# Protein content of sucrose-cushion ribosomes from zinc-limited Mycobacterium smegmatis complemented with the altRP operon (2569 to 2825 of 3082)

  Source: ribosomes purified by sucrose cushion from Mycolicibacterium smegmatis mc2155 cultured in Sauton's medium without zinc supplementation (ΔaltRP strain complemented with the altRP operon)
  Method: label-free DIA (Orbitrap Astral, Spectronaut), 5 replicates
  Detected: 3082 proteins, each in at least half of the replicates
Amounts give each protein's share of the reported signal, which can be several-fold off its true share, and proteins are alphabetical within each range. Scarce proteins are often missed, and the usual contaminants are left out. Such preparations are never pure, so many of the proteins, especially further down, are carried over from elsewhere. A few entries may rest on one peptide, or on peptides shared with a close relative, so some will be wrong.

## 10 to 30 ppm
Gene name,Name
cobL,"Precorrin-6Y C5,15-methyltransferase (Decarboxylating)"
fbpB,Diacylglycerol acyltransferase/mycolyltransferase Ag85B
folB,"7,8-dihydroneopterin aldolase"
hybC,"Hydrogenase-2, large subunit"
MSMEG_0050,Cell wall synthesis protein Wag31
MSMEG_0266,Arginine decarboxylase
MSMEG_0301,"Oxidoreductase, FAD-binding"
MSMEG_0503,DeoR-family protein transcriptional regulator
MSMEG_0652,Integral membrane protein
MSMEG_1090,Amidase
MSMEG_1112,"Aconitate hydratase, putative"
MSMEG_1215,"Serine/threonine-protein kinase PknE, putative"
MSMEG_1492,"Transcriptional regulator, MarR family protein"
MSMEG_1621,Pyrimidine-specific ribonucleoside hydrolase RihA
MSMEG_1624,Universal stress protein family protein
MSMEG_2249,Luciferase-like domain-containing protein
MSMEG_2439,LppW protein
MSMEG_2467,dihydrolipoyllysine-residue succinyltransferase
MSMEG_2811,Hydride transferase 1
MSMEG_2883,Feruloyl-CoA synthetase
MSMEG_2895,Short chain oxidoreductase
MSMEG_3404,HNH endonuclease domain protein
MSMEG_3799,Uncharacterized protein
MSMEG_4117,2-deoxy-D-gluconate 3-dehydrogenase
MSMEG_4664,acetolactate synthase
MSMEG_5105,DUF4440 domain-containing protein
MSMEG_5196,Fasciclin domain protein
MSMEG_5201,"Regulatory protein GntR, HTH"
MSMEG_5527,Transmembrane protein
MSMEG_5846,NikQ protein
MSMEG_5999,Short chain dehydrogenase
MSMEG_6289,Trypsin
MSMEG_6318,Diol dehydratase reactivation protein
MSMEG_6459,Ferredoxin-dependent glutamate synthase 1
MSMEG_6532,Transcriptional regulatory protein
mtnN,adenosylhomocysteine nucleosidase
phnD,Phosphate-import protein PhnD

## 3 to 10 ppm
Gene,Protein name
aac,Aminoglycoside 2'-N-acetyltransferase
argF,Ornithine carbamoyltransferase
argR,Arginine repressor
bluB,"Cob(II)yrinic acid a,c-diamide reductase"
cobF,Precorrin-6A synthase (Deacetylating)
dehII,"Haloacid dehalogenase, type II"
dxr,1-deoxy-D-xylulose 5-phosphate reductoisomerase
eutB,Ethanolamine ammonia-lyase large subunit
gap,Peptidoglycolipid exporter Gap
gnd,"6-phosphogluconate dehydrogenase, decarboxylating"
htpX,Protease HtpX homolog
hypC,Hydrogenase assembly chaperone HypC/HupF
ilvA,L-threonine dehydratase
kstR2,HTH-type transcriptional repressor KstR2
lfrR,HTH-type transcriptional repressor LfrR
mhpF,Acetaldehyde dehydrogenase 2
mshD,Mycothiol acetyltransferase
MSMEG_0004,UPF0232 protein MSMEG_0004/MSMEI_0006
MSMEG_0017,"ABC transporter, permease/ATP-binding protein"
MSMEG_0018,"ABC transporter, permease/ATP-binding protein"
MSMEG_0027,Membrane associated protein
MSMEG_0069,Translation initiation factor IF-2 protein
MSMEG_0076,Antigen MTB48
MSMEG_0087,Glucitol operon repressor
MSMEG_0089,Chromosome condensation protein
MSMEG_0118,Zinc finger CGNR domain-containing protein
MSMEG_0128,Thioesterase superfamily protein
MSMEG_0137,Virulence factor mce family protein
MSMEG_0138,Virulence factor Mce family protein
MSMEG_0166,GntR-family protein transcriptional regulator
MSMEG_0196,Dehydrogenase
MSMEG_0209,Ribonuclease inhibitor
MSMEG_0212,Lyase
MSMEG_0233,Lipoprotein Lpps
MSMEG_0280,Alpha/beta hydrolase fold
MSMEG_0285,Transcriptional regulator TetR family protein
MSMEG_0334,biotin carboxylase
MSMEG_0339,FMN-dependent monooxygenase
MSMEG_0343,TetR-family protein transcriptional regulator
MSMEG_0455,Aldehyde dehydrogenase
MSMEG_0459,Two-component system response regulator
MSMEG_0460,Alpha/beta hydrolase fold
MSMEG_0515,Probable sugar transporter sugar binding lipoprotein
MSMEG_0538,"Regulatory protein, MarR"
MSMEG_0556,"ABC transporter, nucleotide binding/ATPase protein"
MSMEG_0595,Glycolate oxidase
MSMEG_0600,3-oxoacyl-[acyl-carrier-protein] reductase MabA
MSMEG_0612,"Transcriptional regulator, TetR family protein"
MSMEG_0629,Trans-aconitate 2-methyltransferase
MSMEG_0671,S-(Hydroxymethyl)glutathione dehydrogenase
MSMEG_0696,Alanine-rich protein
MSMEG_0781,Amino acid permease
MSMEG_0831,3-oxoacyl-[acyl-carrier-protein] reductase MabA
MSMEG_0836,Putative glutamate--cysteine ligase 2-1
MSMEG_0896,Integral membrane transport protein
MSMEG_0942,DAGKc domain-containing protein
MSMEG_0978,"Aminotransferase, class V superfamily protein"
MSMEG_0989,Uncharacterized protein
MSMEG_1012,Alkaline phosphatase
MSMEG_1026,Acetyltransferase
MSMEG_1051,Immunogenic protein MPB64/MPT64
MSMEG_1281,"ATP-dependent exonuclease SbcCD, C subunit-like protein"
MSMEG_1286,Sulfatase family protein
MSMEG_1314,SseB protein N-terminal domain-containing protein
MSMEG_1410,Carveol dehydrogenase
MSMEG_1411,Universal stress protein family protein
MSMEG_1499,Oxygenase
MSMEG_1501,S-adenosyl-L-methionine-dependent methyltransferase
MSMEG_1542,Transcriptional regulator
MSMEG_1543,Eptc-inducible aldehyde dehydrogenase
MSMEG_1563,Short-chain dehydrogenase/reductase SDR
MSMEG_1595,Oxidoreductase
MSMEG_1637,histidine kinase
MSMEG_1640,ATP/GTP-binding protein
MSMEG_1645,NADH:flavin oxidoreductase/nadh oxidase
MSMEG_1668,Pyridoxamine 5'-phosphate oxidase family protein
MSMEG_1700,TetR-family protein transcriptional regulator
MSMEG_1811,Nucleoside triphosphate pyrophosphatase
MSMEG_1842,"Transcriptional regulator, TetR family protein"
MSMEG_1925,isochorismate synthase
MSMEG_2007,HpcE protein
MSMEG_2042,Phosphotransferase enzyme family protein
MSMEG_2071,"Transcriptional regulator, TetR family protein"
MSMEG_2201,ZbpA protein
MSMEG_2252,Flavin-type hydroxylase
MSMEG_2447,Regulatory protein
MSMEG_2468,L-carnitine dehydratase/bile acid-inducible protein F
MSMEG_2476,MarR family protein transcriptional regulatory protein
MSMEG_2503,SsuA/THI5-like domain-containing protein
MSMEG_2536,3-oxoacyl-[acyl-carrier-protein] reductase
MSMEG_2544,"Transcriptional regulator, LysR family protein"
MSMEG_2546,"Transcriptional Regulator, GntR family protein"
MSMEG_2582,Uncharacterized protein
MSMEG_2626,YlxR domain-containing protein
MSMEG_2651,Alkanesulfonate monooxygenase family protein
MSMEG_2666,Multimeric flavodoxin WrbA
MSMEG_2738,Biotin sulfoxide reductase
MSMEG_2792,Clp amino terminal domain protein
MSMEG_2957,Mycothiol-dependent maleylpyruvate isomerase metal-binding domain-containing protein
MSMEG_3004,Deazaflavin-dependent nitroreductase family protein
MSMEG_3139,Enoyl-CoA hydratase/isomerase
MSMEG_3141,Conserved domain protein
MSMEG_3228,Acyl-CoA thioesterase II
MSMEG_3262,L-xylulose reductase
MSMEG_3285,3-isopropylmalate dehydrogenase
MSMEG_3286,Methyltransferase
MSMEG_3300,"Oxidoreductase, Gfo/Idh/MocA family protein"
MSMEG_3325,Uncharacterized protein
MSMEG_3336,Hydrolase
MSMEG_3353,SnoaL-like domain-containing protein
MSMEG_3367,Short-chain dehydrogenase/reductase SDR
MSMEG_3508,"Hydrolase, alpha/beta hydrolase fold family protein"
MSMEG_3567,Enoyl-CoA hydratase
MSMEG_3569,EthD domain-containing protein
MSMEG_3572,"Transcriptional regulator, TetR family protein"
MSMEG_3601,"Ribose/xylose/arabinose/galactoside ABC-type transport systems, permease components"
MSMEG_3606,Transcriptional regulator
MSMEG_3630,"Transcriptional repressor, CopY family protein"
MSMEG_3659,TetR-family protein transcriptional regulator
MSMEG_3741,Transcriptional regulator
MSMEG_3748,"Thiamin pyrophosphokinase, catalytic domain protein"
MSMEG_3783,Acyl-CoA dehydrogenase
MSMEG_3915,alcohol dehydrogenase
MSMEG_3961,Transcriptional regulator
MSMEG_3975,"Regulatory protein, putative"
MSMEG_4033,TetR-family protein transcriptional regulator
MSMEG_4034,NAD dependent epimerase/dehydratase family protein
MSMEG_4044,GAF domain protein
MSMEG_4082,Monoxygenase
MSMEG_4116,3-hydroxybutyryl-CoA dehydrogenase
MSMEG_4123,3-hydroxyisobutyrate dehydrogenase
MSMEG_4199,"Phospholipid-binding protein, PBP family"
MSMEG_4200,Peptidase M20
MSMEG_4211,histidine kinase
MSMEG_4297,Diacylglycerol O-acyltransferase
MSMEG_4308,5'-nucleotidase
MSMEG_4334,Flavoprotein
MSMEG_4357,"ABC transporter, ATP-binding protein"
MSMEG_4430,Transcriptional regulator
MSMEG_4471,MarR-family protein transcriptional regulator
MSMEG_4565,Oxidoreductase
MSMEG_4659,GntR-family protein transcriptional regulator
MSMEG_4707,Non-heme bromoperoxidase BPO-A2
MSMEG_4761,ABC transporter ATP-binding protein
MSMEG_4826,Acyl-CoA dehydrogenase
MSMEG_4894,DUF4333 domain-containing protein
MSMEG_4896,Non-ribosomal peptide synthetase
MSMEG_4902,Metal-dependent hydrolase of the beta-lactamase superfamily protein III
MSMEG_4909,Uncharacterized protein
MSMEG_4912,DNA 5'-3' helicase
MSMEG_4972,Acetyltransferase
MSMEG_4983,"Transcriptional regulator, TetR family protein"
MSMEG_5008,"ABC transporter, ATP-binding protein"
MSMEG_5045,D-2-hydroxyglutarate dehydrogenase
MSMEG_5118,Nudix hydrolase
MSMEG_5145,"Extracellular solute-binding protein, family protein 1"
MSMEG_5170,Pyridoxamine 5'-phosphate oxidase family protein
MSMEG_5172,Pyridoxamine 5'-phosphate oxidase family protein
MSMEG_5182,2-Nitropropane dioxygenase
MSMEG_5199,Acyl-CoA dehydrogenase
MSMEG_5265,Cystathionine gamma-synthase
MSMEG_5278,Conserved membrane-spanning protein
MSMEG_5328,dUTPase
MSMEG_5340,TetR-family protein transcriptional regulator
MSMEG_5396,KDP operon transcriptional regulatory protein KdpE
MSMEG_5413,exopolyphosphatase
MSMEG_5491,Acyl-CoA dehydrogenase
MSMEG_5492,Acetyl-CoA carboxylase carboxyltransferase
MSMEG_5503,Uncharacterized protein
MSMEG_5563,AraC-family protein transcriptional regulator
MSMEG_5567,"Transcriptional regulator, TetR family protein"
MSMEG_5586,Uncharacterized protein
MSMEG_5594,Ferredoxin-dependent glutamate synthase
MSMEG_5654,"Transcriptional regulator, LysR family protein"
MSMEG_5657,"Transcriptional regulator, LysR family protein"
MSMEG_5658,Epoxide hydrolase
MSMEG_5733,Universal stress protein family protein
MSMEG_5752,Knr4/Smi1-like domain-containing protein
MSMEG_5849,RelA/SpoT domain-containing protein
MSMEG_5858,3-oxoacyl-[acyl-carrier-protein] reductase
MSMEG_6011,Short chain dehydrogenase
MSMEG_6038,Pigment production hydroxylase
MSMEG_6045,"ABC heavy metal transporter, inner membrane subunit"
MSMEG_6086,Antibiotic biosynthesis monooxygenase domain protein
MSMEG_6180,Secreted protein
MSMEG_6234,CBS domain pair protein
MSMEG_6258,Nitroreductase family protein
MSMEG_6281,N-acetylmuramoyl-L-alanine amidase
MSMEG_6373,3-keto-5-aminohexanoate cleavage enzyme
MSMEG_6425,Rhodanese-like domain protein
MSMEG_6483,Methyltransferase type 11
MSMEG_6509,"ABC-type drug export system, ATP-binding protein"
MSMEG_6558,Enoyl-CoA hydratase
MSMEG_6572,Methyltransferase
MSMEG_6573,DUF222 domain-containing protein
MSMEG_6574,Peroxynitrite isomerase 1
MSMEG_6584,Acyl-CoA dehydrogenase
MSMEG_6607,VWFA domain-containing protein
MSMEG_6643,DNA-binding protein
MSMEG_6674,"Transcriptional regulator, LysR family protein"
MSMEG_6768,Halogenase
MSMEG_6822,Beta-lactamase
MSMEG_6823,Short-chain dehydrogenase/reductase SDR
MSMEG_6875,Endoribonuclease L-PSP family protein
MSMEG_6876,Branched chain amino acid transport ATP-binding protein
MSMEG_6902,Membrane protein
MSMEG_6913,Transcriptional regulatory protein
MSMEG_6923,TIGR03084 family protein
murC,UDP-N-acetylmuramate--L-alanine ligase
nusB,Transcription antitermination protein NusB
ptsI,Phosphoenolpyruvate-protein phosphotransferase
purN,Phosphoribosylglycinamide formyltransferase
rarD,RarD protein
sthA,NAD(P)(+) transhydrogenase (Si-specific)
tesB,Acyl-CoA thioesterase II
thiL,Thiamine-monophosphate kinase
vapC,Ribonuclease VapC
whiB,Transcriptional regulator WhiB
xerD,Tyrosine recombinase XerD
ydiU,Protein nucleotidyltransferase YdiU